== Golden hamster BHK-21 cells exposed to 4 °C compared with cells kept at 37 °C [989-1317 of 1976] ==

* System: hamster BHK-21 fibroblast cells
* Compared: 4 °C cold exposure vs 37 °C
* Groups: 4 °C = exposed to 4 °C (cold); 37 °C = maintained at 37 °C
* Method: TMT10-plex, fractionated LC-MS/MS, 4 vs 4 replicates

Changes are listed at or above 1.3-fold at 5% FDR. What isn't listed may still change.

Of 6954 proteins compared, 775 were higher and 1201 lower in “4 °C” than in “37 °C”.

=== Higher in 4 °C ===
gene	protein name	fold change	same direction in
Fignl1	Fidgetin-like protein 1	1.4×	4/4
Cnn2	Calponin	1.4×	4/4
Bax	Apoptosis regulator BAX isoform X1	1.4×	4/4
Kif22	Kinesin-like protein	1.4×	4/4
Kctd9	BTB/POZ domain-containing protein KCTD9 isoform X2	1.4×	4/4
Lin54	Protein lin-54 homolog	1.4×	4/4
Csde1	Cold shock domain-containing protein E1 isoform X3	1.4×	4/4
Nudcd2	NudC domain-containing protein 2	1.4×	4/4
Rnaseh2c	Ribonuclease H2 subunit C	1.4×	4/4
STAT2	Signal transducer and activator of transcription	1.4×	4/4
Fam96b	Mitotic spindle-associated MMXD complex subunit MIP18	1.4×	4/4
Nucks1	nuclear ubiquitous casein and cyclin-dependent kinase substrate 1	1.4×	4/4
Dhps	Deoxyhypusine synthase	1.4×	4/4
Tarbp1	Probable methyltransferase TARBP1 isoform X2	1.4×	4/4
Map2k2	Dual specificity mitogen-activated protein kinase kinase 2	1.4×	4/4
Nudt3	diphosphoinositol-polyphosphate diphosphatase	1.4×	4/4
Inpp1	inositol-1 4-bisphosphate 1-phosphatase	1.4×	4/4
Fam193a	Protein FAM193A isoform X1	1.4×	4/4
Pum1	Pumilio homolog 1	1.4×	4/4
Pfdn5	Prefoldin subunit 5	1.4×	4/4
Eml3	Echinoderm microtubule-associated protein-like 3	1.4×	4/4
LOC101844724	MAP7 domain-containing protein 1-like	1.4×	4/4
Dnajc21	DnaJ homolog subfamily C member 21	1.4×	4/4
Pcbp1	Poly(RC)-binding protein 1	1.4×	4/4
Prmt3	Protein arginine N-methyltransferase 3	1.4×	4/4
Sirt1	NAD-dependent protein deacetylase sirtuin-1	1.4×	4/4
Ckap2l	Cytoskeleton-associated protein 2-like	1.4×	4/4
Phlda3	Pleckstrin homology-like domain family A member 3	1.4×	4/4
Cdc123	Translation initiation factor eIF2 assembly protein	1.4×	4/4
Ppp6r1	Serine/threonine-protein phosphatase 6 regulatory subunit 1	1.4×	4/4
Ccdc92	Coiled-coil domain-containing protein 92	1.4×	4/4
Hgh1	Protein HGH1 homolog	1.4×	4/4
Aak1	AP2-associated protein kinase 1 isoform X2	1.4×	4/4
Fbxo30	F-box only protein 30	1.4×	4/4
Eef1a1	Elongation factor 1-alpha	1.4×	4/4
Gpsm2	G-protein-signaling modulator 2 isoform X2	1.4×	4/4
Fam192a	protein FAM192A	1.4×	4/4
Ecd	Protein ecdysoneless homolog	1.4×	4/4
Cep83	Centrosomal protein of 83 kDa isoform X2	1.4×	4/4
Eaf2	ELL-associated factor 2 isoform X2	1.4×	4/4
Kif17	Kinesin-like protein KIF17 isoform X5	1.4×	4/4
Ddx55	ATP-dependent RNA helicase	1.4×	4/4
Ythdf2	YTH domain-containing family protein	1.4×	4/4
Pias4	E3 SUMO-protein ligase PIAS4 isoform X2	1.4×	4/4
Serf2	Small EDRK-rich factor 2	1.4×	4/4
Cep76	Centrosomal protein of 76 kDa	1.4×	4/4
Fam107b	Protein FAM107B isoform X1	1.4×	4/4
Ehbp1	EH domain-binding protein 1 isoform X5	1.4×	4/4
Otud7b	ubiquitinyl hydrolase 1	1.4×	4/4
Cnot4	CCR4-NOT transcription complex subunit 4 isoform X6	1.4×	4/4
Rwdd1	RWD domain-containing protein 1	1.4×	4/4
Cluh	Clustered mitochondria protein homolog	1.4×	4/4
Naa40	N-alpha-acetyltransferase 40	1.4×	4/4
Ska2	Spindle and kinetochore-associated protein 2	1.4×	4/4
Fnbp1	Formin-binding protein 1 isoform X7	1.4×	4/4
Vasp	Vasodilator-stimulated phosphoprotein isoform X3	1.4×	4/4
Fam129b	Niban-like protein 1	1.4×	4/4
Nr3c1	Glucocorticoid receptor	1.4×	4/4
LOC106022469	zinc finger protein 431-like	1.4×	4/4
Anp32b	Acidic leucine-rich nuclear phosphoprotein 32 family member	1.4×	4/4
Impdh2	Inosine-5'-monophosphate dehydrogenase	1.4×	4/4
Itpkc	Kinase	1.4×	4/4
Plin3	Perilipin	1.4×	4/4
Smyd5	Histone-lysine N-trimethyltransferase SMYD5	1.4×	4/4
Psmf1	Proteasome inhibitor PI31 subunit	1.4×	4/4
Wbp4	WW domain-binding protein 4	1.4×	4/4
LOC101835201	Dr1-associated corepressor isoform X2	1.4×	4/4
Ube2t	E2 ubiquitin-conjugating enzyme	1.4×	4/4
Synrg	Synergin gamma	1.4×	4/4
Gemin8	Gem-associated protein 8	1.4×	4/4
LOC101841925	DNA-directed RNA polymerases I and III subunit RPAC2	1.4×	4/4
Eef1b2	Elongation factor 1-beta	1.4×	4/4
Agfg1	Arf-GAP domain and FG repeat-containing protein 1 isoform X5	1.4×	4/4
Pelo	Protein pelota homolog	1.4×	4/4
Zc2hc1a	Zinc finger C2HC domain-containing protein 1A	1.4×	4/4
Hk2	Hexokinase-2	1.4×	4/4
LOC110339934	Nuclear distribution protein nudE-like 1	1.4×	4/4
Casp8	Caspase-8 isoform X1	1.4×	4/4
Trmt10a	tRNA (guanine(9)-N(1))-methyltransferase	1.4×	4/4
Stk25	non-specific serine/threonine protein kinase	1.4×	4/4
Gclc	Glutamate--cysteine ligase	1.4×	4/4
Ubl5	Ubiquitin-like protein 5	1.4×	4/4
Glo1	lactoylglutathione lyase	1.4×	4/4
Cptp	Ceramide-1-phosphate transfer protein	1.4×	4/4
Telo2	Telomere length regulation protein TEL2 homolog isoform X2	1.4×	4/4
Adat2	tRNA-specific adenosine deaminase 2	1.4×	4/4
Arf3	ADP-ribosylation factor	1.4×	4/4
Rin1	Ras and Rab interactor 1	1.4×	4/4
Fhl2	Four and a half LIM domains protein 2	1.4×	4/4
Mkln1	Muskelin	1.4×	4/4
Myl6	Myosin light polypeptide 6	1.4×	4/4
Sub1	Activated RNA polymerase II transcriptional coactivator p15	1.4×	4/4
Casp9	Caspase-9	1.3×	4/4
LOC101828971	Integrin-linked kinase-associated serine/threonine phosphatase 2C	1.3×	4/4
Phactr4	Phosphatase and actin regulator 4	1.3×	4/4
Sh2b1	SH2B adapter protein 1	1.3×	4/4
Mlxip	MLX-interacting protein	1.3×	4/4
Slc1a3	Amino acid transporter	1.3×	4/4
Sgta	Small glutamine-rich tetratricopeptide repeat-containing protein alpha isoform X1	1.3×	4/4
Ctnnd1	Catenin delta-1 isoform X12	1.3×	4/4
Chd9	DNA helicase	1.3×	4/4
Ankzf1	Ankyrin repeat and zinc finger domain-containing protein 1	1.3×	4/4
Acp1	Low molecular weight phosphotyrosine protein phosphatase	1.3×	4/4
CUNH8orf33	UPF0488 protein C8orf33 homolog	1.3×	4/4
Scyl3	Protein-associating with the carboxyl-terminal domain of ezrin isoform X2	1.3×	4/4
Fam50a	Protein FAM50A	1.3×	4/4
Tsc22d2	TSC22 domain family protein 2	1.3×	4/4
Errfi1	ERBB receptor feedback inhibitor 1	1.3×	4/4
S100a6	Protein S100	1.3×	4/4
LOC101844257	TBC1 domain family member 7	1.3×	4/4
Sgtb	Small glutamine-rich Tetratricopeptide repeat-containing protein beta	1.3×	4/4
Ubr7	E3 ubiquitin-protein ligase UBR7	1.3×	4/4
Def6	Differentially expressed in FDCP 6 homolog	1.3×	4/4
Nuf2	Kinetochore protein Nuf2	1.3×	4/4
Spr	Sepiapterin reductase	1.3×	4/4
Eef1akmt1	EEF1A lysine methyltransferase 1	1.3×	4/4
Qrich1	Glutamine-rich protein 1	1.3×	4/4
Copz1	Coatomer subunit zeta	1.3×	4/4
Gpn1	GPN-loop GTPase	1.3×	4/4
Krt18	Keratin type I cytoskeletal 18	1.3×	4/4
Kif7	Kinesin-like protein KIF7	1.3×	4/4
Ddhd2	Phospholipase DDHD2 isoform X3	1.3×	4/4
Arhgap27	Rho GTPase-activating protein 27	1.3×	4/4
Ctu1	Cytoplasmic tRNA 2-thiolation protein 1	1.3×	4/4
Max	Protein max	1.3×	4/4
Prrx1	Paired mesoderm homeobox protein 1 isoform X2	1.3×	4/4
Gltp	Glycolipid transfer protein	1.3×	4/4
Asap2	Arf-GAP with SH3 domain ANK repeat and PH domain-containing protein 2	1.3×	4/4
Hoxa10	Homeobox protein Hox-A10 isoform X1	1.3×	4/4
mif	Macrophage migration inhibitory factor	1.3×	4/4
Pola1	DNA polymerase	1.3×	4/4
Rab3ip	Rab-3A-interacting protein isoform X1	1.3×	4/4
Tma16	Translation machinery-associated protein 16	1.3×	4/4
Sesn3	Sestrin-3	1.3×	4/4
Tsen34	tRNA-splicing endonuclease subunit Sen34	1.3×	4/4
Ppa1	Inorganic pyrophosphatase	1.3×	4/4
Mtr	Methionine synthase	1.3×	4/4
Ripk2	Receptor-interacting serine/threonine-protein kinase 2	1.3×	4/4
Surf2	Surfeit locus protein 2 isoform X2	1.3×	4/4
Ccp110	Centriolar coiled-coil protein of 110 kDa isoform X4	1.3×	4/4
Stambpl1	AMSH-like protease isoform X1	1.3×	4/4
Edf1	Endothelial differentiation-related factor 1	1.3×	4/4
Tubb1	Tubulin beta chain	1.3×	4/4
Pdcl	Phosducin-like protein isoform X2	1.3×	4/4
Col2a1	Collagen alpha-1(II) chain	1.3×	4/4
Flvcr1	Feline leukemia virus subgroup C receptor-related protein 1 isoform X4	1.3×	4/4
Srm	Spermidine synthase	1.3×	4/4
Hypk	Huntingtin-interacting protein K isoform X1	1.3×	4/4
Tigar	Fructose-2 6-bisphosphatase TIGAR	1.3×	4/4
Prmt9	Uncharacterized protein	1.3×	4/4
Dopey2	Protein dopey-2 isoform X5	1.3×	4/4
Cggbp1	CGG triplet repeat-binding protein 1	1.3×	4/4
Irf3	Interferon regulatory factor 3 isoform X1	1.3×	4/4
LOC101841250	L-lactate dehydrogenase	1.3×	4/4
Gnb1l	Guanine Nucleotide-binding protein subunit beta-like protein 1	1.3×	4/4
Lsm14b	Protein LSM14 homolog B isoform X4	1.3×	4/4
Ubxn7	UBX domain-containing protein 7	1.3×	4/4
Heatr6	HEAT repeat-containing protein 6	1.3×	4/4
Syap1	Synapse-associated protein 1	1.3×	4/4
Bzw2	eIF5-mimic protein 1	1.3×	4/4
Frmd4a	FERM domain-containing protein 4A isoform X3	1.3×	4/4
Apbb2	Amyloid beta A4 precursor protein-binding family B member 2 isoform X5	1.3×	4/4
Pus1	tRNA pseudouridine synthase A mitochondrial isoform X2	1.3×	4/4
Strap	Serine-threonine kinase receptor-associated protein	1.3×	4/4

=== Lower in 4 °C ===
gene	protein name	fold change	same direction in
LOC110343144	acetyl-CoA C-acetyltransferase	1.5×	4/4
Lmnb2	Lamin-B2 isoform X1	1.5×	4/4
ND1	NADH-ubiquinone oxidoreductase chain 1	1.5×	4/4
Retsat	All-trans-retinol 13 14-reductase	1.5×	4/4
Armcx3	Armadillo repeat-containing X-linked protein 3	1.5×	4/4
Tmem98	Transmembrane protein 98	1.5×	4/4
Trap1	Heat shock protein 75 kDa mitochondrial	1.5×	4/4
Mier2	Mesoderm induction early response protein 2 isoform X3	1.5×	4/4
Znf629	Zinc finger protein 629 isoform X2	1.5×	4/4
Ehhadh	Peroxisomal bifunctional enzyme	1.5×	4/4
Ttn	Titin	1.5×	4/4
Daglb	sn-1-specific diacylglycerol lipase	1.5×	4/4
Smpdl3b	Acid sphingomyelinase-like phosphodiesterase	1.5×	4/4
Ndufa11	NADH dehydrogenase [ubiquinone] 1 alpha subcomplex subunit 11	1.5×	4/4
Sdhc	Succinate dehydrogenase cytochrome b560 subunit mitochondrial	1.5×	4/4
Rabl3	Rab-like protein 3	1.5×	4/4
Atp6v0a1	V-type proton ATPase subunit a	1.5×	4/4
Stt3b	dolichyl-diphosphooligosaccharide--protein glycotransferase	1.5×	4/4
Pex10	RING-type E3 ubiquitin transferase	1.5×	4/4
Asph	Aspartyl/asparaginyl beta-hydroxylase isoform X2	1.5×	4/4
H6pd	GDH/6PGL endoplasmic bifunctional protein	1.5×	4/4
Rbmx	RNA-binding motif protein X chromosome isoform X2	1.5×	4/4
Mut	Methylmalonyl-CoA mutase mitochondrial	1.4×	4/4
Abhd10	Palmitoyl-protein thioesterase ABHD10 mitochondrial	1.4×	4/4
Slc25a4	ADP/ATP translocase	1.4×	4/4
Timm10	Mitochondrial import inner membrane translocase subunit	1.4×	4/4
Lias	Lipoyl synthase mitochondrial	1.4×	4/4
Cisd3	CDGSH iron-sulfur domain-containing protein 3 mitochondrial	1.4×	4/4
Ddost	Dolichyl-diphosphooligosaccharide--protein glycosyltransferase 48 kDa subunit	1.4×	4/4
Hsd17b12	Very-long-chain 3-oxoacyl-CoA reductase	1.4×	4/4
Ids	Iduronate 2-sulfatase	1.4×	4/4
Canx	Calnexin	1.4×	4/4
Fam213a	Peroxiredoxin-like 2A	1.4×	4/4
Znf516	Zinc finger protein 516 isoform X3	1.4×	4/4
LOC101836267	Surfeit locus protein 4	1.4×	4/4
Slc35a3	UDP-N-acetylglucosamine transporter	1.4×	4/4
Flot1	Flotillin	1.4×	4/4
Tst	Sulfurtransferase	1.4×	4/4
Ndufaf6	NADH dehydrogenase (Ubiquinone) complex I assembly factor 6	1.4×	4/4
Reep5	Receptor expression-enhancing protein	1.4×	4/4
Kiaa1161	Myogenesis-regulating glycosidase	1.4×	4/4
Vamp7	Vesicle-associated membrane protein 7	1.4×	4/4
LOC101834067	Cytochrome c oxidase subunit 7C mitochondrial	1.4×	4/4
Tstd3	Sulfurtransferase	1.4×	4/4
Lrp4	Low-density lipoprotein receptor-related protein 4	1.4×	4/4
Dlat	Acetyltransferase component of pyruvate dehydrogenase complex	1.4×	4/4
Slc17a5	Sialin	1.4×	4/4
Casq2	Calsequestrin	1.4×	4/4
Ptbp2	Polypyrimidine tract-binding protein 2 isoform X4	1.4×	4/4
Tmed10	Transmembrane emp24 domain-containing protein 10	1.4×	4/4
Pnpt1	polyribonucleotide nucleotidyltransferase	1.4×	4/4
Hsd3b7	3 beta-hydroxysteroid dehydrogenase type 7 isoform X2	1.4×	4/4
Hnrnpul2	Heterogeneous nuclear ribonucleoprotein U-like protein 2 isoform X1	1.4×	4/4
Tvp23b	Golgi apparatus membrane protein TVP23 homolog	1.4×	4/4
Tapt1	Transmembrane anterior posterior transformation protein 1 homolog	1.4×	4/4
Atp5h	ATP synthase subunit d mitochondrial	1.4×	4/4
Znf512	Zinc finger protein 512	1.4×	4/4
P4hb	Protein disulfide-isomerase	1.4×	4/4
Vmp1	Vacuole membrane protein 1	1.4×	4/4
Ebp	cholestenol Delta-isomerase	1.4×	4/4
Sec61b	Protein transport protein Sec61 subunit beta	1.4×	4/4
Rnase4	Ribonuclease 4	1.4×	4/4
Rtn4	Reticulon	1.4×	4/4
Oxnad1	Oxidoreductase NAD-binding domain-containing protein 1	1.4×	4/4
Apool	MICOS complex subunit	1.4×	4/4
Rab18	Ras-related protein Rab-18	1.4×	4/4
LOC101838836	DnaJ homolog subfamily C member 10	1.4×	4/4
Nnt	proton-translocating NAD(P)(+) transhydrogenase	1.4×	4/4
Atp5b	ATP synthase subunit beta	1.4×	4/4
LOC101823263	Basement membrane-specific heparan sulfate proteoglycan core protein-like	1.4×	4/4
Cs	Citrate synthase	1.4×	4/4
Ndufaf7	Protein arginine methyltransferase NDUFAF7	1.4×	4/4
Tmem106b	Transmembrane protein 106B	1.4×	4/4
LOC101838124	Calreticulin	1.4×	4/4
Abcd1	ATP-binding cassette sub-family D member 1 isoform X1	1.4×	4/4
Hadha	enoyl-CoA hydratase	1.4×	4/4
LOC101842766	Very low-density lipoprotein receptor isoform X2	1.4×	4/4
LOC101835890	Nodal modulator 1	1.4×	4/4
Minos1	MICOS complex subunit MIC10	1.4×	4/4
Agps	Alkylglycerone-phosphate synthase	1.4×	4/4
Ctsz	cathepsin X	1.4×	4/4
Gfm2	Ribosome-releasing factor 2 mitochondrial	1.4×	4/4
Atp5f1	ATP synthase subunit b	1.4×	4/4
Ubxn4	UBX domain-containing protein 4	1.4×	4/4
Vdac1	Voltage-dependent anion-selective channel protein 1	1.4×	4/4
LOC101827128	Peroxin-13	1.4×	4/4
Slc44a2	Choline transporter-like protein	1.4×	4/4
Coq3	Ubiquinone biosynthesis O-methyltransferase mitochondrial	1.4×	4/4
Ggcx	Vitamin K-dependent gamma-carboxylase	1.4×	4/4
LOC101822731	Cytochrome b-c1 complex subunit 8	1.4×	4/4
Dnttip1	Deoxynucleotidyltransferase terminal-interacting protein 1	1.4×	4/4
Pkd2	Polycystin-2	1.4×	4/4
Nadk2	NAD kinase 2 mitochondrial	1.4×	4/4
Bdh1	D-beta-hydroxybutyrate dehydrogenase mitochondrial	1.4×	4/4
Cnpy2	Protein canopy homolog 2	1.4×	4/4
Smarca2	Probable global transcription activator SNF2L2	1.4×	4/4
Atp6v1d	V-type proton ATPase subunit D	1.4×	4/4
Cisd1	CDGSH iron-sulfur domain-containing protein 1	1.4×	4/4
Tenm3	Teneurin-3	1.4×	4/4
Abcd3	ATP-binding cassette sub-family D member 3	1.4×	4/4
Mrps17	28S ribosomal protein S17 mitochondrial	1.4×	4/4
LOC101828621	Inositol polyphosphate 5-phosphatase K	1.4×	4/4
Abhd12	Lysophosphatidylserine lipase ABHD12	1.4×	4/4
Hyou1	Hypoxia up-regulated protein 1	1.4×	4/4
Scai	Protein SCAI	1.4×	4/4
Lama2	Laminin subunit alpha-2 isoform X2	1.4×	4/4
Maoa	Amine oxidase	1.4×	4/4
Alg1	Chitobiosyldiphosphodolichol beta-mannosyltransferase	1.4×	4/4
Cpe	Carboxypeptidase E	1.4×	4/4
Yipf2	Protein YIPF	1.4×	4/4
Ankrd13c	Ankyrin repeat domain-containing protein 13C	1.4×	4/4
LOC101843465	Isocitrate dehydrogenase	1.4×	4/4
Aldh3a2	Aldehyde dehydrogenase	1.4×	4/4
Dad1	Dolichyl-diphosphooligosaccharide--protein glycosyltransferase subunit DAD1	1.4×	4/4
Tctn2	Tectonic-2	1.4×	4/4
Stxbp3	Syntaxin-binding protein 3	1.4×	4/4
Dld	Dihydrolipoyl dehydrogenase	1.4×	4/4
Agrn	Agrin	1.4×	4/4
Scfd2	Sec1 family domain-containing protein 2 isoform X1	1.4×	4/4
Gng5	Guanine nucleotide-binding protein subunit gamma	1.4×	4/4
Stk11ip	Serine/threonine-protein kinase 11-interacting protein	1.4×	4/4
Zfx	Zinc finger X-chromosomal protein isoform X2	1.4×	4/4
Clcn7	Chloride channel protein	1.4×	4/4
Romo1	Reactive oxygen species modulator 1	1.4×	4/4
Slc25a3	Solute carrier family 25 member 3	1.4×	4/4
Nceh1	Neutral cholesterol ester hydrolase 1	1.4×	4/4
Ero1a	ERO1-like protein alpha	1.4×	4/4
Thbs3	Thrombospondin-3	1.4×	4/4
Dlst	Dihydrolipoyllysine-residue succinyltransferase component of 2-oxoglutarate dehydrogenase complex mitochondrial	1.4×	4/4
Slc12a9	Solute carrier family 12 member 9	1.4×	4/4
Sdhaf3	Succinate dehydrogenase assembly factor 3	1.4×	4/4
Cenpa	Histone H3-like centromeric protein A	1.4×	4/4
Ccdc58	Protein MIX23	1.4×	4/4
Sgcb	Beta-sarcoglycan	1.4×	4/4
Rala	Ras-related protein Ral-A	1.4×	4/4
Bcat2	Branched-chain-amino-acid aminotransferase	1.4×	4/4
Hsdl1	Inactive hydroxysteroid dehydrogenase-like protein 1	1.4×	4/4
Uggt1	UDP-glucose:glycoprotein glucosyltransferase 1	1.4×	4/4
Pcca	Propionyl-CoA carboxylase alpha chain mitochondrial	1.4×	4/4
Ndufa2	NADH dehydrogenase [ubiquinone] 1 alpha subcomplex subunit 2	1.4×	4/4
Atp5o	ATP synthase subunit O mitochondrial	1.4×	4/4
Atp11b	Phospholipid-transporting ATPase	1.4×	4/4
Ralb	Ras-related protein Ral-B	1.4×	4/4
Ccdc141	Coiled-coil domain-containing protein 141	1.4×	4/4
Ogdh	2-oxoglutarate dehydrogenase complex component E1	1.4×	4/4
Kdelc1	KDEL motif-containing protein 1	1.4×	4/4
Sytl2	Synaptotagmin-like protein 2 isoform X1	1.4×	4/4
Tfam	Transcription factor A mitochondrial	1.4×	4/4
Acp2	Lysosomal acid phosphatase	1.4×	4/4
Tnnc2	Troponin C skeletal muscle	1.4×	4/4
LOC106022605	Unconventional myosin-Ig-like	1.4×	4/4
Comt	Catechol O-methyltransferase	1.4×	4/4
LOC101828779	Zinc finger protein 665-like isoform X2	1.4×	4/4
LOC110339961	Heparanase	1.4×	4/4
Dhrs7b	Dehydrogenase/reductase SDR family member 7B	1.4×	4/4
LOC106021236	60 kDa heat shock protein mitochondrial	1.4×	4/4
LOC101825739	Cytochrome b-c1 complex subunit 7	1.4×	4/4
Ctsv	Cathepsin L	1.4×	4/4
Plod2	procollagen-lysine 5-dioxygenase	1.4×	4/4
LOC101833406	protein lifeguard 3-like	1.4×	4/4
Comtd1	Catechol O-methyltransferase domain-containing protein 1	1.4×	4/4
Bsg	Basigin	1.4×	4/4
LOC101844585	ATPase family AAA domain-containing protein 3	1.4×	4/4
Mfge8	Lactadherin isoform X1	1.4×	4/4
Atp5s	ATP synthase subunit s mitochondrial isoform X2	1.4×	4/4